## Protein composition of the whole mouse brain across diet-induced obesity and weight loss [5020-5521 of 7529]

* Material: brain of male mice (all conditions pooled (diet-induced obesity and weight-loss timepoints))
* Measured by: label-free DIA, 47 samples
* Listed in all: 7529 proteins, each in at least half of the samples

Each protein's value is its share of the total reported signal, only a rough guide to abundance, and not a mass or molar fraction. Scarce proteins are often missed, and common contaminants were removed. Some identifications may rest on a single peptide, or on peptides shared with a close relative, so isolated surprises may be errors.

5020. Akt2 [8.3 ppm]
5021. Tmem126b [8.3 ppm]
5022. Fmo1 [8.2 ppm]
5023. Entpd1 [8.2 ppm]
5024. Tcof1 [8.2 ppm]
5025. Mmp17 [8.2 ppm]
5026. Ccdc9 [8.2 ppm]
5027. Rufy1 [8.2 ppm]
5028. Igsf11 [8.2 ppm]
5029. Sphkap [8.2 ppm]
5030. Cbarp [8.2 ppm]
5031. S100a9 [8.2 ppm]
5032. Cntn3 [8.2 ppm]
5033. Dner [8.2 ppm]
5034. Prmt7 [8.2 ppm]
5035. Phldb1 [8.2 ppm]
5036. S100a11 [8.2 ppm, detected in 46 of 47]
5037. Frmd5 [8.2 ppm]
5038. Mrpl54 [8.2 ppm]
5039. Phactr3 [8.2 ppm]
5040. Dcaf1 [8.2 ppm]
5041. Fam117b [8.2 ppm]
5042. Sash1 [8.2 ppm]
5043. Pex6 [8.1 ppm]
5044. Itpr3 [8.1 ppm]
5045. Tstd3 [8.1 ppm]
5046. Gtf2f1 [8.1 ppm]
5047. Golga4 [8.1 ppm]
5048. Nek9 [8.1 ppm]
5049. Rasip1 [8.1 ppm]
5050. Islr2 [8.1 ppm]
5051. Smad2 [8.1 ppm]
5052. Meltf [8.1 ppm]
5053. Rab34 [8.1 ppm]
5054. Stambpl1 [8.1 ppm]
5055. Akr1b8 [8.1 ppm]
5056. Tmem266 [8.1 ppm]
5057. Dnajc18 [8.1 ppm]
5058. Xrn1 [8 ppm]
5059. Kcnn2 [8 ppm]
5060. Stmn4 [8 ppm]
5061. Sdf4 [8 ppm]
5062. Frmd4a [8 ppm]
5063. Agbl4 [8 ppm]
5064. Bacc1 [8 ppm]
5065. Myo7a [8 ppm]
5066. Mad1l1 [8 ppm]
5067. Gdap2 [8 ppm]
5068. Naa30 [8 ppm]
5069. Adnp [8 ppm]
5070. Acvr1 [8 ppm]
5071. Jph4 [8 ppm]
5072. Rusf1 [8 ppm]
5073. Mfap1a/Mfap1b [8 ppm]
5074. Kit [8 ppm]
5075. Ep400 [8 ppm]
5076. Sike1 [8 ppm]
5077. Npdc1 [8 ppm]
5078. Slc7a4 [8 ppm]
5079. Fgfr3 [7.9 ppm]
5080. Hs2st1 [7.9 ppm]
5081. Git2 [7.9 ppm]
5082. Pdzd11 [7.9 ppm]
5083. Eif4e2 [7.9 ppm]
5084. Cpsf3 [7.9 ppm]
5085. Akap1 [7.9 ppm]
5086. Micall1 [7.9 ppm]
5087. Polr2i [7.9 ppm]
5088. Zmat2 [7.9 ppm]
5089. Lipe [7.9 ppm]
5090. Smpd2 [7.9 ppm]
5091. Hdac4 [7.9 ppm]
5092. Rtp2 [7.9 ppm, detected in 45 of 47]
5093. Fgfr4 [7.9 ppm]
5094. Prkcz [7.9 ppm]
5095. Mitochondrial protein C2orf69 homolog (Q9D9H8) [7.9 ppm]
5096. Dab1 [7.9 ppm]
5097. Bag2 [7.9 ppm]
5098. Rcor1 [7.9 ppm]
5099. Wars2 [7.9 ppm]
5100. Pkn1 [7.9 ppm]
5101. Ddx18 [7.9 ppm]
5102. UPF0235 protein C15orf40 homolog (Q9CRC3) [7.9 ppm]
5103. Nubp1 [7.9 ppm]
5104. Bod1 [7.8 ppm]
5105. Syngr2 [7.8 ppm, detected in 42 of 47]
5106. Enpp4 [7.8 ppm]
5107. Tyro3 [7.8 ppm]
5108. Tmem69 [7.8 ppm]
5109. Rpa2 [7.8 ppm]
5110. Pgpep1 [7.8 ppm, detected in 45 of 47]
5111. Dnajc10 [7.8 ppm]
5112. Cpsf2 [7.8 ppm]
5113. Nexn [7.8 ppm]
5114. Kiaa0319l [7.8 ppm]
5115. Cpsf1 [7.8 ppm]
5116. Ig kappa chain V-II region 26-10 (P01631) [7.8 ppm, detected in 45 of 47]
5117. Srxn1 [7.8 ppm, detected in 46 of 47]
5118. Wdsub1 [7.8 ppm]
5119. Nrp2 [7.8 ppm]
5120. Rbm12 [7.7 ppm]
5121. Dsg3 [7.7 ppm]
5122. Cavin3 [7.7 ppm]
5123. Nudt18 [7.7 ppm]
5124. Sirt3 [7.7 ppm]
5125. Trappc14 [7.7 ppm]
5126. Dapk3 [7.7 ppm]
5127. Ldah [7.7 ppm]
5128. Amigo1 [7.7 ppm]
5129. Ccdc85c [7.7 ppm]
5130. Gstm3 [7.7 ppm]
5131. Prp4k [7.7 ppm]
5132. Dhfr [7.7 ppm, detected in 42 of 47]
5133. Gpld1 [7.7 ppm]
5134. Nudt14 [7.7 ppm]
5135. Fam107b [7.7 ppm]
5136. Shpk [7.7 ppm]
5137. Ppp2r2b [7.7 ppm]
5138. Rrm2b [7.7 ppm]
5139. Pcsk1 [7.7 ppm]
5140. Kcnip3 [7.6 ppm]
5141. Grk4 [7.6 ppm, detected in 40 of 47]
5142. Meak7 [7.6 ppm]
5143. Ift140 [7.6 ppm, detected in 46 of 47]
5144. Cobll1 [7.6 ppm]
5145. Ccdc85a [7.6 ppm]
5146. Clcn7 [7.6 ppm]
5147. Gmfg [7.6 ppm, detected in 29 of 47]
5148. Mrpl53 [7.6 ppm]
5149. Zwint [7.6 ppm]
5150. Mpp7 [7.6 ppm]
5151. Tcaf1 [7.6 ppm]
5152. Myorg [7.6 ppm]
5153. Podxl [7.6 ppm]
5154. Mul1 [7.6 ppm]
5155. Traf7 [7.6 ppm]
5156. Prcp [7.6 ppm]
5157. Rgma [7.6 ppm]
5158. Pet100 [7.6 ppm]
5159. Trpm1 [7.6 ppm]
5160. Inpp4b [7.6 ppm]
5161. Thoc6 [7.6 ppm]
5162. Syne2 [7.6 ppm]
5163. Rtn2 [7.6 ppm]
5164. Ago3 [7.6 ppm]
5165. Aftph [7.6 ppm]
5166. Shd [7.6 ppm]
5167. Arpp21 [7.6 ppm]
5168. Grm8 [7.5 ppm]
5169. Cdh6 [7.5 ppm]
5170. Sec63 [7.5 ppm]
5171. Lipa [7.5 ppm]
5172. Sst [7.5 ppm]
5173. Evi2a [7.5 ppm]
5174. Lhfpl2 [7.5 ppm, detected in 46 of 47]
5175. Unc5c [7.5 ppm]
5176. Ppp1r14b [7.5 ppm]
5177. Plekho2 [7.5 ppm]
5178. Eefsec [7.5 ppm]
5179. Stn1 [7.5 ppm]
5180. Ig gamma-3 chain C region (P03987) [7.5 ppm, detected in 45 of 47]
5181. Zfyve19 [7.5 ppm]
5182. Gstt2 [7.5 ppm]
5183. Tmem94 [7.5 ppm]
5184. Thoc2 [7.5 ppm]
5185. Xpo4 [7.5 ppm]
5186. Znf512 [7.5 ppm]
5187. Abcg1 [7.5 ppm]
5188. Actl6a [7.5 ppm]
5189. Plpp1 [7.4 ppm]
5190. Kif21b [7.4 ppm]
5191. Ndc1 [7.4 ppm]
5192. Ormdl3 [7.4 ppm]
5193. Sumo2 [7.4 ppm]
5194. Clic5 [7.4 ppm]
5195. Gfra1 [7.4 ppm]
5196. Thra [7.4 ppm]
5197. Elac2 [7.4 ppm]
5198. Nt5c1a [7.4 ppm]
5199. Pikfyve [7.4 ppm]
5200. Rnf114 [7.4 ppm]
5201. Anks1a [7.4 ppm]
5202. Rbm42 [7.4 ppm]
5203. Grik3 [7.4 ppm]
5204. Sat2 [7.3 ppm]
5205. Gtf2f2 [7.3 ppm]
5206. Evi5 [7.3 ppm]
5207. Sft2d2 [7.3 ppm]
5208. Slc6a6 [7.3 ppm]
5209. Col6a2 [7.3 ppm]
5210. Tmem132e [7.3 ppm]
5211. Tnfrsf21 [7.3 ppm]
5212. Ppp2cb [7.3 ppm]
5213. Nosip [7.3 ppm]
5214. Cxadr [7.3 ppm]
5215. Stx5 [7.3 ppm]
5216. Chd5 [7.3 ppm]
5217. Cnnm3 [7.3 ppm]
5218. Stag2 [7.3 ppm]
5219. Tmem223 [7.3 ppm]
5220. Slc13a3 [7.3 ppm]
5221. Vezt [7.3 ppm]
5222. Jpt2 [7.3 ppm]
5223. Ppp1r16a [7.3 ppm]
5224. Arl4c [7.3 ppm]
5225. Gprasp1 [7.3 ppm]
5226. Gga2 [7.3 ppm]
5227. Osbpl3 [7.3 ppm]
5228. Tmem120a [7.3 ppm]
5229. Map3k4 [7.3 ppm]
5230. Akap13 [7.2 ppm]
5231. Cacnb2 [7.2 ppm]
5232. Vps9d1 [7.2 ppm]
5233. Elfn1 [7.2 ppm]
5234. Wnk3 [7.2 ppm]
5235. Galnt2 [7.2 ppm]
5236. Map4k2 [7.2 ppm]
5237. Uncharacterized protein C2orf72 homolog (Q9CYS6) [7.2 ppm]
5238. Tcp11 [7.2 ppm, detected in 34 of 47]
5239. Vldlr [7.2 ppm]
5240. Mrpl3 [7.2 ppm]
5241. Sec22a [7.2 ppm, detected in 45 of 47]
5242. Slc22a8 [7.2 ppm, detected in 40 of 47]
5243. Cps1 [7.2 ppm]
5244. Glrx2 [7.2 ppm]
5245. Tmem259 [7.2 ppm]
5246. Atpaf2 [7.1 ppm]
5247. Lemd2 [7.1 ppm]
5248. Mavs [7.1 ppm]
5249. Ppcs [7.1 ppm]
5250. Clec16a [7.1 ppm]
5251. Cpeb4 [7.1 ppm]
5252. Hdac8 [7.1 ppm]
5253. Nudt17 [7.1 ppm]
5254. Rims4 [7.1 ppm]
5255. Lgi4 [7.1 ppm]
5256. Mmtag2 [7.1 ppm, detected in 37 of 47]
5257. UPF0449 protein C19orf25 homolog (Q9D7E4) [7.1 ppm]
5258. Nop16 [7.1 ppm]
5259. Kptn [7.1 ppm]
5260. Spg21 [7.1 ppm]
5261. Golga5 [7.1 ppm]
5262. Wdr81 [7.1 ppm]
5263. Aatk [7.1 ppm]
5264. Ctbs [7.1 ppm]
5265. Kcnj16 [7.1 ppm]
5266. Fbxl4 [7.1 ppm, detected in 40 of 47]
5267. Lrch1 [7.1 ppm]
5268. Aars2 [7.1 ppm]
5269. Fundc1 [7 ppm]
5270. Myo9b [7 ppm]
5271. Map3k12 [7 ppm]
5272. Tmem47 [7 ppm]
5273. Zc3hc1 [7 ppm]
5274. Ash2l [7 ppm]
5275. Ranbp10 [7 ppm]
5276. Lyz2 [7 ppm]
5277. Irs2 [7 ppm]
5278. Golga2 [7 ppm]
5279. Aldh3b2 [7 ppm]
5280. Cnot11 [7 ppm]
5281. Pigt [7 ppm]
5282. Ahsg [7 ppm]
5283. Cpsf4 [7 ppm]
5284. Mrtfa [7 ppm]
5285. Ciao1 [7 ppm]
5286. Dusp23 [7 ppm]
5287. Cln8 [7 ppm, detected in 46 of 47]
5288. Trir [7 ppm]
5289. Neto2 [7 ppm]
5290. Ccdc43 [7 ppm]
5291. Rnf150 [7 ppm]
5292. F13a1 [7 ppm]
5293. Gemin6 [7 ppm, detected in 46 of 47]
5294. Oxt [7 ppm, detected in 46 of 47]
5295. Mdga1 [6.9 ppm]
5296. Iap [6.9 ppm, detected in 45 of 47]
5297. Cfap20 [6.9 ppm]
5298. Jcad [6.9 ppm]
5299. Il6st [6.9 ppm]
5300. Mtr [6.9 ppm]
5301. Usp30 [6.9 ppm]
5302. Mospd2 [6.9 ppm]
5303. Fcho2 [6.9 ppm]
5304. Gjc2 [6.9 ppm]
5305. Slc16a7 [6.9 ppm]
5306. Phyh [6.9 ppm]
5307. Ankrd27 [6.9 ppm]
5308. Parvb [6.9 ppm]
5309. Cggbp1 [6.9 ppm]
5310. Mef2a [6.9 ppm]
5311. Morn4 [6.9 ppm]
5312. Bmal2 [6.9 ppm, detected in 38 of 47]
5313. Ppp2r1b [6.9 ppm]
5314. Ntpcr [6.9 ppm]
5315. Srek1 [6.8 ppm]
5316. Cnpy4 [6.8 ppm]
5317. Slc38a10 [6.8 ppm]
5318. Ctdp1 [6.8 ppm]
5319. Stom [6.8 ppm]
5320. Mcur1 [6.8 ppm]
5321. Fam114a1 [6.8 ppm]
5322. Spag7 [6.8 ppm]
5323. Casq2 [6.8 ppm]
5324. Flrt2 [6.8 ppm]
5325. Dgat1 [6.8 ppm]
5326. Slit1 [6.8 ppm]
5327. Xkr7 [6.8 ppm]
5328. Tmem214 [6.8 ppm]
5329. Saraf [6.8 ppm]
5330. Lsp1 [6.8 ppm]
5331. Ccp110 [6.8 ppm]
5332. Aasdhppt [6.7 ppm]
5333. Cptp [6.7 ppm]
5334. Cdk9 [6.7 ppm]
5335. Arf2 [6.7 ppm]
5336. Calca [6.7 ppm]
5337. Gskip [6.7 ppm, detected in 46 of 47]
5338. Rab37 [6.7 ppm]
5339. Pcm1 [6.7 ppm]
5340. Tax1bp3 [6.7 ppm]
5341. Ccdc134 [6.7 ppm]
5342. Glrb [6.7 ppm]
5343. Rbck1 [6.7 ppm]
5344. Mrps2 [6.7 ppm]
5345. Slc6a2 [6.7 ppm]
5346. Exosc8 [6.7 ppm]
5347. Tspan14 [6.7 ppm]
5348. Bok [6.7 ppm]
5349. Rbm45 [6.7 ppm]
5350. Rspry1 [6.7 ppm]
5351. Dynlt1 [6.7 ppm]
5352. Grid2ip [6.7 ppm]
5353. Adck5 [6.7 ppm]
5354. Rnf34 [6.7 ppm]
5355. Trmt6 [6.7 ppm]
5356. Samd14 [6.7 ppm]
5357. Dbr1 [6.7 ppm]
5358. Trmu [6.7 ppm]
5359. Pank3 [6.7 ppm, detected in 42 of 47]
5360. Nup43 [6.7 ppm]
5361. Txlna [6.7 ppm]
5362. Zbtb7a [6.7 ppm]
5363. Fuca1 [6.7 ppm]
5364. Coq4 [6.7 ppm]
5365. Fbln5 [6.7 ppm]
5366. D17h6s53e [6.6 ppm]
5367. Egln1 [6.6 ppm]
5368. Prelp [6.6 ppm]
5369. Ogfod1 [6.6 ppm]
5370. Frmpd4 [6.6 ppm]
5371. Borcs8 [6.6 ppm]
5372. Commd8 [6.6 ppm]
5373. Atp11a [6.6 ppm]
5374. Sh3pxd2a [6.6 ppm]
5375. Sfxn4 [6.6 ppm]
5376. Ptgfrn [6.6 ppm]
5377. Msto1 [6.6 ppm]
5378. Pofut2 [6.6 ppm]
5379. Kdr [6.6 ppm, detected in 46 of 47]
5380. Gigyf2 [6.6 ppm]
5381. Cog5 [6.6 ppm]
5382. Jph1 [6.6 ppm]
5383. Ppp1r16b [6.6 ppm]
5384. Bpifa1 [6.6 ppm]
5385. Ikbkb [6.6 ppm]
5386. Fbxo45 [6.6 ppm]
5387. Msh6 [6.6 ppm]
5388. Ttc3 [6.6 ppm]
5389. Eif4enif1 [6.5 ppm]
5390. Nf2 [6.5 ppm]
5391. Alg11 [6.5 ppm]
5392. Slc25a36 [6.5 ppm]
5393. Slc4a7 [6.5 ppm]
5394. Pnkp [6.5 ppm]
5395. Akap8l [6.5 ppm]
5396. Ldhd [6.5 ppm]
5397. Bbs2 [6.5 ppm]
5398. Osbpl11 [6.5 ppm]
5399. Tmem165 [6.5 ppm]
5400. Ppip5k2 [6.5 ppm]
5401. Ankrd34b [6.5 ppm]
5402. Csnk1g1 [6.5 ppm]
5403. Bnip3 [6.5 ppm]
5404. Bend5 [6.5 ppm]
5405. Cgnl1 [6.5 ppm]
5406. Aass [6.5 ppm]
5407. Garem1 [6.5 ppm]
5408. Ldlr [6.5 ppm]
5409. Dync2h1 [6.5 ppm]
5410. Cdk7 [6.5 ppm]
5411. Zng1 [6.5 ppm]
5412. Tspan4 [6.5 ppm]
5413. Timp2 [6.5 ppm]
5414. Pcid2 [6.4 ppm]
5415. Abca3 [6.4 ppm]
5416. Uncharacterized protein C16orf74 homolog (Q8K1L6) [6.4 ppm]
5417. Spats2l [6.4 ppm, detected in 34 of 47]
5418. Phlpp1 [6.4 ppm]
5419. Rasgrp1 [6.4 ppm]
5420. Tbr1 [6.4 ppm]
5421. Paqr4 [6.4 ppm, detected in 43 of 47]
5422. Tmem240 [6.4 ppm]
5423. Tmem186 [6.4 ppm]
5424. Gosr2 [6.4 ppm]
5425. Ipo11 [6.4 ppm]
5426. Grwd1 [6.4 ppm]
5427. Setd1a [6.4 ppm]
5428. Fermt3 [6.4 ppm]
5429. Ca11 [6.4 ppm]
5430. Tp53rkb [6.4 ppm]
5431. Tyw5 [6.4 ppm]
5432. Usp54 [6.4 ppm]
5433. Cyp2s1 [6.4 ppm]
5434. Mbd3 [6.4 ppm]
5435. Cep95 [6.4 ppm]
5436. Btbd10 [6.3 ppm]
5437. Mrc1 [6.3 ppm, detected in 46 of 47]
5438. Rpap1 [6.3 ppm]
5439. Dipk1b [6.3 ppm]
5440. Creg1 [6.3 ppm]
5441. Rnf20 [6.3 ppm]
5442. Ccdc90b [6.3 ppm]
5443. Vwa5b2 [6.3 ppm]
5444. Ptpn4 [6.3 ppm]
5445. Slc38a1 [6.3 ppm]
5446. Zfand1 [6.3 ppm, detected in 46 of 47]
5447. Cradd [6.3 ppm]
5448. Dchs1 [6.3 ppm]
5449. Unc5a [6.3 ppm]
5450. Bsdc1 [6.3 ppm]
5451. Dock5 [6.3 ppm]
5452. Plekhg5 [6.3 ppm]
5453. Ctc1 [6.3 ppm]
5454. Ythdf1 [6.3 ppm]
5455. Ppp1r3e [6.3 ppm]
5456. Cdc73 [6.3 ppm]
5457. Glcci1 [6.3 ppm]
5458. Aph1a [6.3 ppm, detected in 46 of 47]
5459. Gramd4 [6.3 ppm]
5460. Maco1 [6.3 ppm]
5461. Lpin2 [6.3 ppm]
5462. Plpp6 [6.3 ppm]
5463. Ashwin (Q922M7) [6.3 ppm]
5464. Ybx3 [6.3 ppm]
5465. Thoc1 [6.2 ppm]
5466. Ldb1 [6.2 ppm]
5467. Ap1g2 [6.2 ppm]
5468. Arrb2 [6.2 ppm]
5469. Mif4gd [6.2 ppm]
5470. Miga1 [6.2 ppm]
5471. Thoc3 [6.2 ppm, detected in 42 of 47]
5472. Cd2bp2 [6.2 ppm]
5473. Alas1 [6.2 ppm, detected in 46 of 47]
5474. Itga7 [6.2 ppm]
5475. Adh1 [6.2 ppm]
5476. Cmtm6 [6.2 ppm]
5477. Cttnbp2nl [6.2 ppm]
5478. Coq8b [6.2 ppm]
5479. Ophn1 [6.2 ppm]
5480. Tspan15 [6.2 ppm]
5481. Wwp2 [6.2 ppm]
5482. Tom1l1 [6.2 ppm]
5483. Vtn [6.2 ppm]
5484. Akap8 [6.2 ppm]
5485. Smg5 [6.2 ppm]
5486. Plekhd1 [6.2 ppm]
5487. Col1a2 [6.1 ppm]
5488. Reln [6.1 ppm]
5489. Znf830 [6.1 ppm, detected in 45 of 47]
5490. Mrpl48 [6.1 ppm]
5491. Lrfn2 [6.1 ppm]
5492. Atxn7l3 [6.1 ppm, detected in 46 of 47]
5493. Rbbp5 [6.1 ppm]
5494. Stag1 [6.1 ppm]
5495. Tfip11 [6.1 ppm]
5496. Fastkd2 [6.1 ppm]
5497. Cdk5rap3 [6.1 ppm]
5498. Sema4f [6.1 ppm]
5499. Aldh16a1 [6.1 ppm]
5500. Slc22a4 [6.1 ppm]
5501. Ints3 [6.1 ppm]
5502. Mapk8ip1 [6.1 ppm]
5503. Fgb [6.1 ppm]
5504. D3Ertd751e [6.1 ppm]
5505. U2af1l4 [6.1 ppm, detected in 46 of 47]
5506. Csrp2 [6.1 ppm]
5507. Yipf5 [6.1 ppm]
5508. Sod3 [6.1 ppm]
5509. Phyhd1 [6.1 ppm]
5510. Mapk8ip2 [6.1 ppm]
5511. Naa20 [6.1 ppm]
5512. Qpct [6.1 ppm]
5513. Cdh9 [6.1 ppm]
5514. Larp7 [6.1 ppm]
5515. Btd [6.1 ppm]
5516. Il1rapl1 [6.1 ppm]
5517. Mrpl14 [6 ppm]
5518. Larp4 [6 ppm, detected in 43 of 47]
5519. Dhx29 [6 ppm]
5520. Arhgef18 [6 ppm]
5521. Ciao2a [6 ppm, detected in 45 of 47]